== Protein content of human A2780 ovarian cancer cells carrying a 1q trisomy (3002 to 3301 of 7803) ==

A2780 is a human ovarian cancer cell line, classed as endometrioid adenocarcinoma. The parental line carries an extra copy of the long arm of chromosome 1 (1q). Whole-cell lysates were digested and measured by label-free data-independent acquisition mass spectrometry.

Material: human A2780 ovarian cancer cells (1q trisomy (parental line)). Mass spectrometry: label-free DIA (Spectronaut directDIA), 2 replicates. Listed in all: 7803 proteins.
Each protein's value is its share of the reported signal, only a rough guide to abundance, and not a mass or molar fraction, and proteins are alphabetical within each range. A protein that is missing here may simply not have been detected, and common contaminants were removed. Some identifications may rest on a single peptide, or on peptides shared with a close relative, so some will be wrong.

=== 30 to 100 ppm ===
ABHD10 (Palmitoyl-protein thioesterase ABHD10, mitochondrial) [Q9NUJ1]
ABI1 (Abl interactor 1) [Q8IZP0]
ACADSB (Short/branched chain specific acyl-CoA dehydrogenase, mitochondrial) [P45954]
AGL (Glycogen debranching enzyme) [P35573]
AGPAT5 (1-acyl-sn-glycerol-3-phosphate acyltransferase epsilon) [Q9NUQ2]
AKAP1 (A-kinase anchor protein 1, mitochondrial) [Q92667]
AKAP8 (A-kinase anchor protein 8) [O43823]
AKR1A1 (Aldo-keto reductase family 1 member A1) [P14550]
AKT1 (RAC-alpha serine/threonine-protein kinase) [P31749]
ALDH16A1 (Aldehyde dehydrogenase family 16 member A1) [Q8IZ83]
ANAPC5 (Anaphase-promoting complex subunit 5) [Q9UJX4]
APPL1 (DCC-interacting protein 13-alpha) [Q9UKG1]
ARFGAP3 (ADP-ribosylation factor GTPase-activating protein 3) [Q9NP61]
ARGLU1 (Arginine and glutamate-rich protein 1) [Q9NWB6]
ARHGEF7 (Rho guanine nucleotide exchange factor 7) [Q14155]
ARK2N (Protein ARK2N) [Q96B23]
ARL6IP4 (ADP-ribosylation factor-like protein 6-interacting protein 4) [Q66PJ3]
ARL8B (ADP-ribosylation factor-like protein 8B) [Q9NVJ2]
ARMC8 (Armadillo repeat-containing protein 8) [Q8IUR7]
ARMT1 (Damage-control phosphatase ARMT1) [Q9H993]
ASCC1 (Activating signal cointegrator 1 complex subunit 1) [Q8N9N2]
ATE1 (Arginyl-tRNA--protein transferase 1) [O95260]
ATM (Serine-protein kinase ATM) [Q13315]
ATP6V1D (V-type proton ATPase subunit D) [Q9Y5K8]
AURKB (Aurora kinase B) [Q96GD4]
BID (BH3-interacting domain death agonist) [P55957]
BOLA3 (BolA-like protein 3) [Q53S33]
C19orf25 (UPF0449 protein C19orf25) [Q9UFG5]
C1orf174 (UPF0688 protein C1orf174) [Q8IYL3]
C1orf52 (UPF0690 protein C1orf52) [Q8N6N3]
C4BPA (C4b-binding protein alpha chain) [P04003]
C6orf132 (Uncharacterized protein C6orf132) [Q5T0Z8]
CBL (E3 ubiquitin-protein ligase CBL) [P22681]
CCDC43 (Coiled-coil domain-containing protein 43) [Q96MW1]
CCDC51 (Mitochondrial potassium channel) [Q96ER9]
CCDC9 (Coiled-coil domain-containing protein 9) [Q9Y3X0]
CCDC97 (Coiled-coil domain-containing protein 97) [Q96F63]
CCNB1 (G2/mitotic-specific cyclin-B1) [P14635]
CDK13 (Cyclin-dependent kinase 13) [Q14004]
CELF1 (CUGBP Elav-like family member 1) [Q92879]
CENPP (Centromere protein P) [Q6IPU0]
CENPV (Centromere protein V) [Q7Z7K6]
CFDP1 (Craniofacial development protein 1) [Q9UEE9]
CHD1 (Chromodomain-helicase-DNA-binding protein 1) [O14646]
CHEK1 (Serine/threonine-protein kinase Chk1) [O14757]
CHMP6 (Charged multivesicular body protein 6) [Q96FZ7]
CHUK (Inhibitor of nuclear factor kappa-B kinase subunit alpha) [O15111]
CLASP2 (CLIP-associating protein 2) [O75122]
CLCC1 (Chloride channel CLIC-like protein 1) [Q96S66]
CLP1 (Polyribonucleotide 5'-hydroxyl-kinase Clp1) [Q92989]
CNOT7 (CCR4-NOT transcription complex subunit 7) [Q9UIV1]
CNPY3 (Protein canopy homolog 3) [Q9BT09]
COQ8B (Atypical kinase COQ8B, mitochondrial) [Q96D53]
COX7B (Cytochrome c oxidase subunit 7B, mitochondrial) [P24311]
CPS1 (Carbamoyl-phosphate synthase [ammonia], mitochondrial) [P31327]
CRIP2 (Cysteine-rich protein 2) [P52943]
CTNNB1 (Catenin beta-1) [P35222]
CUSTOS (Protein CUSTOS) [Q96C57]
DBT (Lipoamide acyltransferase component of branched-chain alpha-keto acid dehydrogenase complex, mitochondrial) [P11182]
DCAF8 (DDB1- and CUL4-associated factor 8) [Q5TAQ9]
DCTN4 (Dynactin subunit 4) [Q9UJW0]
DHCR24 (Delta(24)-sterol reductase) [Q15392]
DHRS4 (Dehydrogenase/reductase SDR family member 4) [Q9BTZ2]
DHX29 (ATP-dependent RNA helicase DHX29) [Q7Z478]
DICER1 (Endoribonuclease Dicer) [Q9UPY3]
DIDO1 (Death-inducer obliterator 1) [Q9BTC0]
DIS3L2 (DIS3-like exonuclease 2) [Q8IYB7]
DLGAP5 (Disks large-associated protein 5) [Q15398]
DMXL2 (DmX-like protein 2) [Q8TDJ6]
DNAJB4 (DnaJ homolog subfamily B member 4) [Q9UDY4]
DNAJB6 (DnaJ homolog subfamily B member 6) [O75190]
DNAJC1 (DnaJ homolog subfamily C member 1) [Q96KC8]
DOCK1 (Dedicator of cytokinesis protein 1) [Q14185]
DYRK1A (Dual specificity tyrosine-phosphorylation-regulated kinase 1A) [Q13627]
EHD3 (EH domain-containing protein 3) [Q9NZN3]
EIF2AK4 (eIF-2-alpha kinase GCN2) [Q9P2K8]
EIF4E2 (Eukaryotic translation initiation factor 4E type 2) [O60573]
ELOA (Elongin-A) [Q14241]
EMC8 (ER membrane protein complex subunit 8) [O43402]
ERGIC3 (Endoplasmic reticulum-Golgi intermediate compartment protein 3) [Q9Y282]
EXOC2 (Exocyst complex component 2) [Q96KP1]
EXOC3 (Exocyst complex component 3) [O60645]
EXOC7 (Exocyst complex component 7) [Q9UPT5]
EXOSC5 (Exosome complex component RRP46) [Q9NQT4]
FAM136A (Protein FAM136A) [Q96C01]
FAM50A (Protein FAM50A) [Q14320]
FANCD2 (Fanconi anemia group D2 protein) [Q9BXW9]
FARP1 (FERM, ARHGEF and pleckstrin domain-containing protein 1) [Q9Y4F1]
FBN2 (Fibrillin-2) [P35556]
FNBP4 (Formin-binding protein 4) [Q8N3X1]
FRG1 (Protein FRG1) [Q14331]
GALM (Galactose mutarotase) [Q96C23]
GALNT4 (Polypeptide N-acetylgalactosaminyltransferase 4) [Q8N4A0]
GCFC2 (Intron Large complex component GCFC2) [P16383]
GGA1 (ADP-ribosylation factor-binding protein GGA1) [Q9UJY5]
GINS1 (DNA replication complex GINS protein PSF1) [Q14691]
GLA (Alpha-galactosidase A) [P06280]
GLG1 (Golgi apparatus protein 1) [Q92896]
GNB1L (Guanine nucleotide-binding protein subunit beta-like protein 1) [Q9BYB4]
GOPC (Golgi-associated PDZ and coiled-coil motif-containing protein) [Q9HD26]
GPAA1 (GPI-anchor transamidase component GPAA1) [O43292]
GPATCH4 (G patch domain-containing protein 4) [Q5T3I0]
GPX4 (Phospholipid hydroperoxide glutathione peroxidase GPX4) [P36969]
GSK3B (Glycogen synthase kinase-3 beta) [P49841]
GZF1 (GDNF-inducible zinc finger protein 1) [Q9H116]
HERC5 (E3 ISG15--protein ligase HERC5) [Q9UII4]
HOOK3 (Protein Hook homolog 3) [Q86VS8]
HOXC8 (Homeobox protein Hox-C8) [P31273]
HPS6 (BLOC-2 complex member HPS6) [Q86YV9]
HRAS (GTPase HRas) [P01112]
HS1BP3 (HCLS1-binding protein 3) [Q53T59]
HSD17B11 (Estradiol 17-beta-dehydrogenase 11) [Q8NBQ5]
HSPA13 (Heat shock 70 kDa protein 13) [P48723]
HSPA1L (Heat shock 70 kDa protein 1-like) [P34931]
HTRA2 (Serine protease HTRA2, mitochondrial) [O43464]
ICMT (Protein-S-isoprenylcysteine O-methyltransferase) [O60725]
ITM2C (Integral membrane protein 2C) [Q9NQX7]
ITPK1 (Inositol-tetrakisphosphate 1-kinase) [Q13572]
KIAA2013 (Uncharacterized protein KIAA2013) [Q8IYS2]
KIF4A (Chromosome-associated kinesin KIF4A) [O95239]
KIFBP (KIF-binding protein) [Q96EK5]
KMT2C (Histone-lysine N-methyltransferase 2C) [Q8NEZ4]
KNOP1 (Lysine-rich nucleolar protein 1) [Q1ED39]
KRI1 (Protein KRI1 homolog) [Q8N9T8]
KRT19 (Keratin, type I cytoskeletal 19) [P08727]
LLPH (Protein LLP homolog) [Q9BRT6]
LRRC57 (Leucine-rich repeat-containing protein 57) [Q8N9N7]
LSG1 (Large subunit GTPase 1 homolog) [Q9H089]
LYPLA2 (Acyl-protein thioesterase 2) [O95372]
LZIC (Protein LZIC) [Q8WZA0]
MAD1L1 (Mitotic spindle assembly checkpoint protein MAD1) [Q9Y6D9]
MARK3 (MAP/microtubule affinity-regulating kinase 3) [P27448]
MCCC2 (Methylcrotonoyl-CoA carboxylase beta chain, mitochondrial) [Q9HCC0]
MDC1 (Mediator of DNA damage checkpoint protein 1) [Q14676]
METAP1 (Methionine aminopeptidase 1) [P53582]
METTL1 (tRNA (guanine-N(7)-)-methyltransferase) [Q9UBP6]
METTL3 (N(6)-adenosine-methyltransferase catalytic subunit METTL3) [Q86U44]
MFF (Mitochondrial fission factor) [Q9GZY8]
MICOS13 (MICOS complex subunit MIC13) [Q5XKP0]
MIEF1 (Mitochondrial ribosome and complex I assembly factor AltMIEF1) [L0R8F8]
MMUT (Methylmalonyl-CoA mutase, mitochondrial) [P22033]
MOB2 (MOB kinase activator 2) [Q70IA6]
MON2 (Protein MON2 homolog) [Q7Z3U7]
MORC2 (ATPase MORC2) [Q9Y6X9]
MORF4L1 (Mortality factor 4-like protein 1) [Q9UBU8]
MRPL27 (Large ribosomal subunit protein bL27m) [Q9P0M9]
MRPL35 (Large ribosomal subunit protein bL35m) [Q9NZE8]
MRPL57 (Large ribosomal subunit protein mL63) [Q9BQC6]
MRPS21 (Small ribosomal subunit protein bS21m) [P82921]
MRPS30 (Large ribosomal subunit protein mL65) [Q9NP92]
MSRB2 (Methionine-R-sulfoxide reductase B2, mitochondrial) [Q9Y3D2]
MT-ND1 (NADH-ubiquinone oxidoreductase chain 1) [P03886]
MTOR (Serine/threonine-protein kinase mTOR) [P42345]
MVD (Diphosphomevalonate decarboxylase) [P53602]
NAGA (Alpha-N-acetylgalactosaminidase) [P17050]
NAT14 (Probable N-acetyltransferase 14) [Q8WUY8]
NCBP3 (Nuclear cap-binding protein subunit 3) [Q53F19]
NDUFB7 (NADH dehydrogenase [ubiquinone] 1 beta subcomplex subunit 7) [P17568]
NEK7 (Serine/threonine-protein kinase Nek7) [Q8TDX7]
NFKB1 (Nuclear factor NF-kappa-B p105 subunit) [P19838]
NFYB (Nuclear transcription factor Y subunit beta) [P25208]
NGDN (Neuroguidin) [Q8NEJ9]
NRSN2 (Neurensin-2) [Q9GZP1]
NSDHL (Sterol-4-alpha-carboxylate 3-dehydrogenase, decarboxylating) [Q15738]
NUBP2 (Cytosolic Fe-S cluster assembly factor NUBP2) [Q9Y5Y2]
NUDCD3 (NudC domain-containing protein 3) [Q8IVD9]
NUDT4 (Diphosphoinositol polyphosphate phosphohydrolase 2) [Q9NZJ9]
NXT2/NXT1 (NTF2-related export protein 2) [Q9NPJ8]
OBSL1 (Obscurin-like protein 1) [O75147]
OCRL (Inositol polyphosphate 5-phosphatase OCRL) [Q01968]
ORC3 (Origin recognition complex subunit 3) [Q9UBD5]
ORC5 (Origin recognition complex subunit 5) [O43913]
OSBPL10 (Oxysterol-binding protein-related protein 10) [Q9BXB5]
P3H3 (Prolyl 3-hydroxylase 3) [Q8IVL6]
PAAF1 (Proteasomal ATPase-associated factor 1) [Q9BRP4]
PACS1 (Phosphofurin acidic cluster sorting protein 1) [Q6VY07]
PAM16 (Mitochondrial import inner membrane translocase subunit TIM16) [Q9Y3D7]
PARN (Poly(A)-specific ribonuclease PARN) [O95453]
PATL1 (Protein PAT1 homolog 1) [Q86TB9]
PBRM1 (Protein polybromo-1) [Q86U86]
PBX2 (Pre-B-cell leukemia transcription factor 2) [P40425]
PDCD4 (Programmed cell death protein 4) [Q53EL6]
PDK1 ([Pyruvate dehydrogenase (acetyl-transferring)] kinase isozyme 1, mitochondrial) [Q15118]
PEF1 (Peflin) [Q9UBV8]
PEX5 (Peroxisomal targeting signal 1 receptor) [P50542]
PHF14 (PHD finger protein 14) [O94880]
PIK3C3 (Phosphatidylinositol 3-kinase catalytic subunit type 3) [Q8NEB9]
PKN1 (Serine/threonine-protein kinase N1) [Q16512]
PLEKHG3 (Pleckstrin homology domain-containing family G member 3) [A1L390]
PNISR (Arginine/serine-rich protein PNISR) [Q8TF01]
POLA2 (DNA polymerase alpha subunit B) [Q14181]
POLR2G (DNA-directed RNA polymerase II subunit RPB7) [P62487]
POM121C (Nuclear envelope pore membrane protein POM 121C) [A8CG34]
POMP (Proteasome maturation protein) [Q9Y244]
POU2F1 (POU domain, class 2, transcription factor 1) [P14859]
PPIE (Peptidyl-prolyl cis-trans isomerase E) [Q9UNP9]
PPP2R1B (Serine/threonine-protein phosphatase 2A 65 kDa regulatory subunit A beta isoform) [P30154]
PPP2R5D (Serine/threonine-protein phosphatase 2A 56 kDa regulatory subunit delta isoform) [Q14738]
PPP4R1 (Serine/threonine-protein phosphatase 4 regulatory subunit 1) [Q8TF05]
PRKAG1 (5'-AMP-activated protein kinase subunit gamma-1) [P54619]
PRPF38B (Pre-mRNA-splicing factor 38B) [Q5VTL8]
PSMD10 (26S proteasome non-ATPase regulatory subunit 10) [O75832]
PTCD1 (Pentatricopeptide repeat-containing protein 1, mitochondrial) [O75127]
PTGR1 (Prostaglandin reductase 1) [Q14914]
PTGR2 (Prostaglandin reductase 2) [Q8N8N7]
PTPN2 (Tyrosine-protein phosphatase non-receptor type 2) [P17706]
PTPN23 (Tyrosine-protein phosphatase non-receptor type 23) [Q9H3S7]
PXMP2 (Peroxisomal membrane protein 2) [Q9NR77]
RAB32 (Ras-related protein Rab-32) [Q13637]
RAB9A (Ras-related protein Rab-9A) [P51151]
RABGAP1 (Rab GTPase-activating protein 1) [Q9Y3P9]
RAP2B (Ras-related protein Rap-2b) [P61225]
RBFOX2 (RNA binding protein fox-1 homolog 2) [O43251]
RBM19 (Probable RNA-binding protein 19) [Q9Y4C8]
RBMS1 (RNA-binding motif, single-stranded-interacting protein 1) [P29558]
RCOR3 (REST corepressor 3) [Q9P2K3]
RDH13 (Retinol dehydrogenase 13) [Q8NBN7]
REPS1 (RalBP1-associated Eps domain-containing protein 1) [Q96D71]
RHBDD2 (Rhomboid domain-containing protein 2) [Q6NTF9]
RHOT1 (Mitochondrial Rho GTPase 1) [Q8IXI2]
RHPN2 (Rhophilin-2) [Q8IUC4]
RMDN1 (Regulator of microtubule dynamics protein 1) [Q96DB5]
RNF126 (E3 ubiquitin-protein ligase RNF126) [Q9BV68]
RPL22L1 (Ribosomal protein eL22-like) [Q6P5R6]
RRP7A (Ribosomal RNA-processing protein 7 homolog A) [Q9Y3A4]
RRP8 (Ribosomal RNA-processing protein 8) [O43159]
RSF1 (Remodeling and spacing factor 1) [Q96T23]
RSL24D1 (Probable ribosome biogenesis protein RLP24) [Q9UHA3]
RSRC2 (Arginine/serine-rich coiled-coil protein 2) [Q7L4I2]
SAMD1 (Sterile alpha motif domain-containing protein 1) [Q6SPF0]
SAR1B (Small COPII coat GTPase SAR1B) [Q9Y6B6]
SATB1 (DNA-binding protein SATB1) [Q01826]
SCAF1 (Splicing factor, arginine/serine-rich 19) [Q9H7N4]
SCO2 (Protein SCO2 homolog, mitochondrial) [O43819]
SDHC (Succinate dehydrogenase cytochrome b560 subunit, mitochondrial) [Q99643]
SEC24A (Protein transport protein Sec24A) [O95486]
SELENOH (Selenoprotein H) [Q8IZQ5]
SEPTIN10 (Septin-10) [Q9P0V9]
SFN (14-3-3 protein sigma) [P31947]
SH3BGR (SH3 domain-binding glutamic acid-rich protein) [P55822]
SH3PXD2B (SH3 and PX domain-containing protein 2B) [A1X283]
SHC1 (SHC-transforming protein 1) [P29353]
SHPK (Sedoheptulokinase) [Q9UHJ6]
SLC35A4 (SLC35A4 upstream open reading frame protein) [L0R6Q1]
SLC66A3 (Solute carrier family 66 member 3) [Q8N755]
SLC7A11 (Cystine/glutamate transporter) [Q9UPY5]
SMAD1/SMAD5 (Mothers against decapentaplegic homolog 1) [Q15797]
SMARCC1 (SWI/SNF complex subunit SMARCC1) [Q92922]
SMYD3 (Histone-lysine N-methyltransferase SMYD3) [Q9H7B4]
SNF8 (Vacuolar-sorting protein SNF8) [Q96H20]
SORBS3 (Vinexin) [O60504]
SPCS1 (Signal peptidase complex subunit 1) [Q9Y6A9]
STAMBP (STAM-binding protein) [O95630]
STK39 (STE20/SPS1-related proline-alanine-rich protein kinase) [Q9UEW8]
STRN (Striatin) [O43815]
STX10 (Syntaxin-10) [O60499]
STXBP1 (Syntaxin-binding protein 1) [P61764]
STXBP3 (Syntaxin-binding protein 3) [O00186]
SYS1 (Protein SYS1 homolog) [Q8N2H4]
TBC1D15 (TBC1 domain family member 15) [Q8TC07]
TBC1D4 (TBC1 domain family member 4) [O60343]
TBL1XR1 (F-box-like/WD repeat-containing protein TBL1XR1) [Q9BZK7]
TCAF1 (TRPM8 channel-associated factor 1) [Q9Y4C2]
THOC3 (THO complex subunit 3) [Q96J01]
THY1 (Thy-1 membrane glycoprotein) [P04216]
TIMM22 (Mitochondrial import inner membrane translocase subunit Tim22) [Q9Y584]
TIMMDC1 (Complex I assembly factor TIMMDC1, mitochondrial) [Q9NPL8]
TKFC (Triokinase/FMN cyclase) [Q3LXA3]
TLN2 (Talin-2) [Q9Y4G6]
TMA16 (Translation machinery-associated protein 16) [Q96EY4]
TMED7 (Transmembrane emp24 domain-containing protein 7) [Q9Y3B3]
TMEM123 (Porimin) [Q8N131]
TMEM126A (Transmembrane protein 126A) [Q9H061]
TOR3A (Torsin-3A) [Q9H497]
TRAM1 (Translocating chain-associated membrane protein 1) [Q15629]
TRAPPC1 (Trafficking protein particle complex subunit 1) [Q9Y5R8]
TRIM4 (E3 ubiquitin-protein ligase TRIM4) [Q9C037]
TRIOBP (TRIO and F-actin-binding protein) [Q9H2D6]
TRIP6 (Thyroid receptor-interacting protein 6) [Q15654]
TRIQK (Triple QxxK/R motif-containing protein) [Q629K1]
TUBGCP3 (Gamma-tubulin complex component 3) [Q96CW5]
TXNRD2 (Thioredoxin reductase 2, mitochondrial) [Q9NNW7]
UACA (Uveal autoantigen with coiled-coil domains and ankyrin repeats) [Q9BZF9]
UBQLN2 (Ubiquilin-2) [Q9UHD9]
UBR5 (E3 ubiquitin-protein ligase UBR5) [O95071]
URB1 (Nucleolar pre-ribosomal-associated protein 1) [O60287]
URI1 (Unconventional prefoldin RPB5 interactor 1) [O94763]
USP15 (Ubiquitin carboxyl-terminal hydrolase 15) [Q9Y4E8]
USP47 (Ubiquitin carboxyl-terminal hydrolase 47) [Q96K76]
UTP20 (Small subunit processome component 20 homolog) [O75691]
VAMP7 (Vesicle-associated membrane protein 7) [P51809]
VPS16 (Vacuolar protein sorting-associated protein 16 homolog) [Q9H269]
VPS28 (Vacuolar protein sorting-associated protein 28 homolog) [Q9UK41]
VTI1B (Vesicle transport through interaction with t-SNAREs homolog 1B) [Q9UEU0]
WASHC2C (WASH complex subunit 2C) [Q9Y4E1]
WASHC4 (WASH complex subunit 4) [Q2M389]
WBP2 (WW domain-binding protein 2) [Q969T9]
WDR55 (WD repeat-containing protein 55) [Q9H6Y2]
WDR76 (WD repeat-containing protein 76) [Q9H967]
ZNF638 (Zinc finger protein 638) [Q14966]